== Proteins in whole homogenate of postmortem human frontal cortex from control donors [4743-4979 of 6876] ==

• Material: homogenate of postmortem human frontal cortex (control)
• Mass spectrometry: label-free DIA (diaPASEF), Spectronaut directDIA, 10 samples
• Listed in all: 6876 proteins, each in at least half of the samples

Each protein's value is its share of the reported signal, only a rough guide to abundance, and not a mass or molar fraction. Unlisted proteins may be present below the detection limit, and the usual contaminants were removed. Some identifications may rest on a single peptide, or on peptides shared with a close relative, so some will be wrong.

• ATG3 (Ubiquitin-like-conjugating enzyme ATG3) [8.3 ppm]
• ZNF579 (Zinc finger protein 579) [8.3 ppm]
• CNOT9 (CCR4-NOT transcription complex subunit 9) [8.3 ppm]
• CTSL (Procathepsin L) [8.3 ppm]
• NADSYN1 (Glutamine-dependent NAD(+) synthetase) [8.3 ppm]
• POLR3F (DNA-directed RNA polymerase III subunit RPC6) [8.3 ppm]
• TRMT5 (tRNA (guanine(37)-N(1))-methyltransferase) [8.3 ppm]
• DENND5B (DENN domain-containing protein 5B) [8.2 ppm]
• UNK (RING finger protein unkempt homolog) [8.2 ppm]
• RPIA (Ribose-5-phosphate isomerase) [8.2 ppm]
• ELP2 (Elongator complex protein 2) [8.2 ppm]
• PTPN5 (Tyrosine-protein phosphatase non-receptor type 5) [8.2 ppm]
• LRG1 (Leucine-rich alpha-2-glycoprotein) [8.2 ppm]
• LDAH (Lipid droplet-associated hydrolase) [8.2 ppm]
• PAWR (PRKC apoptosis WT1 regulator protein) [8.2 ppm]
• DNAJB14 (DnaJ homolog subfamily B member 14) [8.2 ppm]
• COL6A1 (Collagen alpha-1(VI) chain) [8.2 ppm]
• PISD (Phosphatidylserine decarboxylase proenzyme, mitochondrial) [8.2 ppm]
• DMWD (Dystrophia myotonica WD repeat-containing protein) [8.2 ppm]
• NOMO2 (BOS complex subunit NOMO2) [8.2 ppm]
• CD163 (Scavenger receptor cysteine-rich type 1 protein M130) [8.2 ppm]
• TCF25 (Ribosome quality control complex subunit TCF25) [8.2 ppm]
• TBC1D23 (TBC1 domain family member 23) [8.2 ppm]
• TMED9 (Transmembrane emp24 domain-containing protein 9) [8.2 ppm]
• STX6 (Syntaxin-6) [8.2 ppm]
• STX16 (Syntaxin-16) [8.2 ppm]
• SCOC (Short coiled-coil protein) [8.2 ppm]
• SYNGR2 (Synaptogyrin-2) [8.2 ppm]
• SLC39A6 (Zinc transporter ZIP6) [8.2 ppm]
• WDR33 (pre-mRNA 3' end processing protein WDR33) [8.1 ppm]
• BAD (Bcl2-associated agonist of cell death) [8.1 ppm]
• ABCD3 (ATP-binding cassette sub-family D member 3) [8.1 ppm]
• KCNH1 (Voltage-gated delayed rectifier potassium channel KCNH1) [8.1 ppm]
• SPEG (Striated muscle preferentially expressed protein kinase) [8.1 ppm]
• PCDHAC2 (Protocadherin alpha-C2) [8.1 ppm]
• TRPV2 (Transient receptor potential cation channel subfamily V member 2) [8.1 ppm]
• DCK (Deoxycytidine kinase) [8.1 ppm]
• SIPA1L1 (Signal-induced proliferation-associated 1-like protein 1) [8.1 ppm]
• RIPOR1 (Rho family-interacting cell polarization regulator 1) [8.1 ppm]
• TSPAN15 (Tetraspanin-15) [8.1 ppm]
• UBE2NL (Putative ubiquitin-conjugating enzyme E2 N-like) [8.1 ppm]
• MEGF8 (Multiple epidermal growth factor-like domains protein 8) [8.1 ppm]
• KCTD10 (BTB/POZ domain-containing adapter for CUL3-mediated RhoA degradation protein 3) [8.1 ppm]
• TMEFF2 (Tomoregulin-2) [8.1 ppm]
• SIN3A (Paired amphipathic helix protein Sin3a) [8.1 ppm]
• SEC61B (Protein transport protein Sec61 subunit beta) [8.1 ppm]
• DMBT1 (Scavenger receptor cysteine-rich domain-containing protein DMBT1) [8.1 ppm]
• COBL (Protein cordon-bleu) [8.1 ppm]
• CACNA1B (Voltage-dependent N-type calcium channel subunit alpha-1B) [8.1 ppm]
• ORMDL1 (ORM1-like protein 1) [8 ppm]
• SELENOI (Ethanolaminephosphotransferase 1) [8 ppm]
• CEMIP2 (Cell surface hyaluronidase CEMIP2) [8 ppm]
• NUBP2 (Cytosolic Fe-S cluster assembly factor NUBP2) [8 ppm]
• SEMA4A (Semaphorin-4A) [8 ppm]
• PNISR (Arginine/serine-rich protein PNISR) [8 ppm]
• PARD6B (Partitioning defective 6 homolog beta) [8 ppm]
• TAF8 (Transcription initiation factor TFIID subunit 8) [8 ppm]
• FCGR1A (High affinity immunoglobulin gamma Fc receptor I) [8 ppm]
• SAMM50 (Sorting and assembly machinery component 50 homolog) [8 ppm]
• CNN2 (Calponin-2) [8 ppm]
• DAZ2/DAZ4/DAZ1/… (Deleted in azoospermia protein 2) [8 ppm]
• SLC25A20 (Mitochondrial carnitine/acylcarnitine carrier protein) [8 ppm]
• SPNS1 (Protein spinster homolog 1) [8 ppm]
• DHRS1 (Dehydrogenase/reductase SDR family member 1) [8 ppm]
• SACS (Sacsin) [8 ppm]
• LMBRD2 (G-protein coupled receptor-associated protein LMBRD2) [8 ppm]
• STRIP2 (Striatin-interacting protein 2) [8 ppm]
• PPP4R2 (Serine/threonine-protein phosphatase 4 regulatory subunit 2) [8 ppm]
• MICAL1 ([F-actin]-monooxygenase MICAL1) [8 ppm]
• GPAT4 (Glycerol-3-phosphate acyltransferase 4) [8 ppm]
• PPOX (Protoporphyrinogen oxidase) [8 ppm]
• BEGAIN (Brain-enriched guanylate kinase-associated protein) [8 ppm]
• FSD2 (Fibronectin type III and SPRY domain-containing protein 2) [8 ppm]
• SPCS2 (Signal peptidase complex subunit 2) [8 ppm]
• PYROXD1 (Pyridine nucleotide-disulfide oxidoreductase domain-containing protein 1) [8 ppm]
• GOLGA7B (Golgin subfamily A member 7B) [8 ppm]
• SLC7A8 (Large neutral amino acids transporter small subunit 2) [8 ppm]
• RAB13 (Ras-related protein Rab-13) [8 ppm]
• STARD7 (StAR-related lipid transfer protein 7, mitochondrial) [7.9 ppm]
• PI4KB (Phosphatidylinositol 4-kinase beta) [7.9 ppm]
• CNR1 (Cannabinoid receptor 1) [7.9 ppm]
• KAZN (Kazrin) [7.9 ppm]
• GOLPH3L (Golgi phosphoprotein 3-like) [7.9 ppm]
• CAMK4 (Calcium/calmodulin-dependent protein kinase type IV) [7.9 ppm]
• ABCF3 (ATP-binding cassette sub-family F member 3) [7.9 ppm]
• HS6ST3 (Heparan-sulfate 6-O-sulfotransferase 3) [7.9 ppm]
• HIP1 (Huntingtin-interacting protein 1) [7.9 ppm]
• DGKG (Diacylglycerol kinase gamma) [7.9 ppm]
• GRAMD1B (Protein Aster-B) [7.9 ppm]
• MERTK (Tyrosine-protein kinase Mer) [7.9 ppm]
• TENM3 (Teneurin-3) [7.9 ppm]
• ERLEC1 (Endoplasmic reticulum lectin 1) [7.9 ppm]
• TRMT6 (tRNA (adenine(58)-N(1))-methyltransferase non-catalytic subunit TRM6) [7.9 ppm]
• NUP153 (Nuclear pore complex protein Nup153) [7.9 ppm]
• ASPH (Aspartyl/asparaginyl beta-hydroxylase) [7.9 ppm]
• CTNNBL1 (Beta-catenin-like protein 1) [7.9 ppm]
• BRINP3 (BMP/retinoic acid-inducible neural-specific protein 3) [7.9 ppm]
• IGHV1-45 (Immunoglobulin heavy variable 1-45) [7.9 ppm]
• BAALC (Brain and acute leukemia cytoplasmic protein) [7.9 ppm]
• NOP16 (Nucleolar protein 16) [7.9 ppm]
• EIF2B3 (Translation initiation factor eIF2B subunit gamma) [7.9 ppm]
• PLAAT3 (Phospholipase A and acyltransferase 3) [7.9 ppm]
• ABHD11 (sn-1-specific diacylglycerol lipase ABHD11) [7.9 ppm]
• OTUD7B (OTU domain-containing protein 7B) [7.9 ppm]
• MON1B (Vacuolar fusion protein MON1 homolog B) [7.9 ppm]
• SNX24 (Sorting nexin-24) [7.9 ppm]
• ZMAT2 (Zinc finger matrin-type protein 2) [7.8 ppm]
• SMIM20 (Small integral membrane protein 20) [7.8 ppm]
• PDE10A (cAMP and cAMP-inhibited cGMP 3',5'-cyclic phosphodiesterase 10A) [7.8 ppm]
• ITGB2 (Integrin beta-2) [7.8 ppm]
• NEDD4 (E3 ubiquitin-protein ligase NEDD4) [7.8 ppm]
• PDLIM3 (PDZ and LIM domain protein 3) [7.8 ppm]
• LACTB (Serine beta-lactamase-like protein LACTB, mitochondrial) [7.8 ppm]
• BBS5 (BBSome complex member BBS5) [7.8 ppm]
• LMO4 (LIM domain transcription factor LMO4) [7.8 ppm]
• NECTIN2 (Nectin-2) [7.8 ppm]
• PDF (Peptide deformylase, mitochondrial) [7.8 ppm]
• CDH10 (Cadherin-10) [7.8 ppm]
• PLXNB3 (Plexin-B3) [7.8 ppm]
• LGALS9 (Galectin-9) [7.8 ppm]
• MRPS10 (Small ribosomal subunit protein uS10m) [7.8 ppm]
• HMG20A (High mobility group protein 20A) [7.8 ppm]
• TRAPPC14 (Trafficking protein particle complex subunit 14) [7.8 ppm]
• SFT2D2 (Vesicle transport protein SFT2B) [7.8 ppm]
• LIPE (Hormone-sensitive lipase) [7.8 ppm]
• VPS37B (Vacuolar protein sorting-associated protein 37B) [7.8 ppm]
• ARHGAP15 (Rho GTPase-activating protein 15) [7.8 ppm]
• FHIP2A (FHF complex subunit HOOK interacting protein 2A) [7.8 ppm]
• FBXO27 (F-box only protein 27) [7.8 ppm]
• FAM168A (Protein FAM168A) [7.8 ppm]
• CPA4 (Carboxypeptidase A4) [7.8 ppm]
• TRAF3 (TNF receptor-associated factor 3) [7.8 ppm]
• SMPD3 (Sphingomyelin phosphodiesterase 3) [7.8 ppm]
• RRS1 (Ribosome biogenesis regulatory protein homolog) [7.8 ppm]
• VMA12 (Vacuolar ATPase assembly protein VMA12) [7.8 ppm]
• RCSD1 (CapZ-interacting protein) [7.8 ppm]
• ACY3 (N-acyl-aromatic-L-amino acid amidohydrolase (carboxylate-forming)) [7.7 ppm]
• BBS4 (BBSome complex member BBS4) [7.7 ppm]
• NUP98 (Nuclear pore complex protein Nup98-Nup96) [7.7 ppm]
• CNOT1 (CCR4-NOT transcription complex subunit 1) [7.7 ppm]
• POP1 (Ribonucleases P/MRP protein subunit POP1) [7.7 ppm]
• PTK7 (Inactive tyrosine-protein kinase 7) [7.7 ppm]
• ARHGAP17 (Rho GTPase-activating protein 17) [7.7 ppm]
• LAMTOR5 (Ragulator complex protein LAMTOR5) [7.7 ppm]
• CPTP (Ceramide-1-phosphate transfer protein) [7.7 ppm]
• WASHC3 (WASH complex subunit 3) [7.7 ppm]
• SELENOF (Selenoprotein F) [7.7 ppm]
• MPPED1 (Metallophosphoesterase domain-containing protein 1) [7.7 ppm]
• FBLN7 (Fibulin-7) [7.7 ppm]
• WDR24 (GATOR2 complex protein WDR24) [7.7 ppm]
• FRY (Protein furry homolog) [7.7 ppm]
• EPN3 (Epsin-3) [7.7 ppm]
• SMNDC1 (Survival of motor neuron-related-splicing factor 30) [7.7 ppm]
• MRPL20 (Large ribosomal subunit protein bL20m) [7.7 ppm]
• ADI1 (Acireductone dioxygenase) [7.7 ppm]
• GSTCD (Glutathione S-transferase C-terminal domain-containing protein) [7.7 ppm]
• SMARCA1 (SWI/SNF-related matrix-associated actin-dependent regulator of chromatin subfamily A member 1) [7.7 ppm]
• OARD1 (ADP-ribose glycohydrolase OARD1) [7.7 ppm]
• CNOT2 (CCR4-NOT transcription complex subunit 2) [7.7 ppm]
• CASKIN2 (Caskin-2) [7.7 ppm]
• GRIA4 (Glutamate receptor 4) [7.7 ppm]
• PRKD1 (Serine/threonine-protein kinase D1) [7.7 ppm]
• ARK2N (Protein ARK2N) [7.7 ppm]
• KLHL26 (Kelch-like protein 26) [7.6 ppm]
• C2orf49 (Ashwin) [7.6 ppm]
• LDB3 (LIM domain-binding protein 3) [7.6 ppm]
• PLEKHM2 (Pleckstrin homology domain-containing family M member 2) [7.6 ppm]
• SCGB2A2 (Mammaglobin-A) [7.6 ppm]
• BST2 (Bone marrow stromal antigen 2) [7.6 ppm]
• HMGN1 (Non-histone chromosomal protein HMG-14) [7.6 ppm]
• SHROOM2 (Protein Shroom2) [7.6 ppm]
• CRACD (Capping protein-inhibiting regulator of actin dynamics) [7.6 ppm]
• STAC2 (SH3 and cysteine-rich domain-containing protein 2) [7.6 ppm]
• GSDMA (Gasdermin-A) [7.6 ppm]
• C6 (Complement component C6) [7.6 ppm]
• MPP3 (MAGUK p55 subfamily member 3) [7.6 ppm]
• NGLY1 (Peptide-N(4)-(N-acetyl-beta-glucosaminyl)asparagine amidase) [7.6 ppm]
• ITFG1 (T-cell immunomodulatory protein) [7.6 ppm]
• PSME4 (Proteasome activator complex subunit 4) [7.6 ppm]
• RRAGC (Ras-related GTP-binding protein C) [7.6 ppm]
• MKNK1 (MAP kinase-interacting serine/threonine-protein kinase 1) [7.6 ppm]
• LPIN1 (Phosphatidate phosphatase LPIN1) [7.6 ppm]
• TTC19 (Tetratricopeptide repeat protein 19, mitochondrial) [7.6 ppm]
• MTARC1 (Mitochondrial amidoxime-reducing component 1) [7.6 ppm]
• PRRC1 (Protein PRRC1) [7.6 ppm]
• SMARCB1 (SWI/SNF-related matrix-associated actin-dependent regulator of chromatin subfamily B member 1) [7.5 ppm]
• AMOTL2 (Angiomotin-like protein 2) [7.5 ppm]
• ZNF622 (Cytoplasmic 60S subunit biogenesis factor ZNF622) [7.5 ppm]
• SERPINH1 (Serpin H1) [7.5 ppm]
• BRF1 (Transcription factor IIIB 90 kDa subunit) [7.5 ppm]
• AFM (Afamin) [7.5 ppm]
• CKMT2 (Creatine kinase S-type, mitochondrial) [7.5 ppm]
• C11orf98 (Uncharacterized protein C11orf98) [7.5 ppm]
• GHITM (Growth hormone-inducible transmembrane protein) [7.5 ppm]
• PPP1R13B (Apoptosis-stimulating of p53 protein 1) [7.5 ppm]
• ZDHHC5 (Palmitoyltransferase ZDHHC5) [7.5 ppm]
• NRBF2 (Nuclear receptor-binding factor 2) [7.5 ppm]
• RAPGEF1 (Rap guanine nucleotide exchange factor 1) [7.5 ppm]
• FAM114A2 (Protein FAM114A2) [7.5 ppm]
• FERMT3 (Fermitin family homolog 3) [7.5 ppm]
• TBPL1 (TATA box-binding protein-like 1) [7.5 ppm]
• BOLA1 (BolA-like protein 1) [7.5 ppm]
• TDP2 (Tyrosyl-DNA phosphodiesterase 2) [7.5 ppm]
• DOCK5 (Dedicator of cytokinesis protein 5) [7.5 ppm]
• PAAF1 (Proteasomal ATPase-associated factor 1) [7.5 ppm]
• AAGAB (Alpha- and gamma-adaptin-binding protein p34) [7.5 ppm]
• MRPL49 (Large ribosomal subunit protein mL49) [7.5 ppm]
• AGA (N(4)-(beta-N-acetylglucosaminyl)-L-asparaginase) [7.5 ppm]
• SH2B1 (SH2B adapter protein 1) [7.5 ppm]
• PEX14 (Peroxisomal membrane protein PEX14) [7.4 ppm]
• SNX18 (Sorting nexin-18) [7.4 ppm]
• SEPSECS (O-phosphoseryl-tRNA(Sec) selenium transferase) [7.4 ppm]
• TSC22D3 (TSC22 domain family protein 3) [7.4 ppm]
• IL16 (Pro-interleukin-16) [7.4 ppm]
• SNAP47 (Synaptosomal-associated protein 47) [7.4 ppm]
• TOM1L1 (TOM1-like protein 1) [7.4 ppm]
• SRPRB (Signal recognition particle receptor subunit beta) [7.4 ppm]
• MAP2K7 (Dual specificity mitogen-activated protein kinase kinase 7) [7.4 ppm]
• MMAA (Methylmalonic aciduria type A protein, mitochondrial) [7.4 ppm]
• SEMA6A (Semaphorin-6A) [7.4 ppm]
• NPC1 (NPC intracellular cholesterol transporter 1) [7.4 ppm]
• CAPN7 (Calpain-7) [7.4 ppm]
• C15orf40 (UPF0235 protein C15orf40) [7.4 ppm]
• DDX27 (Probable ATP-dependent RNA helicase DDX27) [7.4 ppm]
• HACL1 (2-hydroxyacyl-CoA lyase 1) [7.4 ppm]
• SERINC3 (Serine incorporator 3) [7.4 ppm]
• SCN1A (Sodium channel protein type 1 subunit alpha) [7.4 ppm]
• THNSL1 (Threonine synthase-like 1) [7.4 ppm]
• NMNAT1 (Nicotinamide/nicotinic acid mononucleotide adenylyltransferase 1) [7.4 ppm]
• PCDH10 (Protocadherin-10) [7.4 ppm]
• SNRNP27 (U4/U6.U5 small nuclear ribonucleoprotein 27 kDa protein) [7.4 ppm]
• SPRYD7 (SPRY domain-containing protein 7) [7.4 ppm]
• QRICH1 (Transcriptional regulator QRICH1) [7.4 ppm]
• PSMD10 (26S proteasome non-ATPase regulatory subunit 10) [7.4 ppm]
• MEN1 (Menin) [7.4 ppm]
• BCL7C (B-cell CLL/lymphoma 7 protein family member C) [7.4 ppm]
• SELENOP (Selenoprotein P) [7.4 ppm]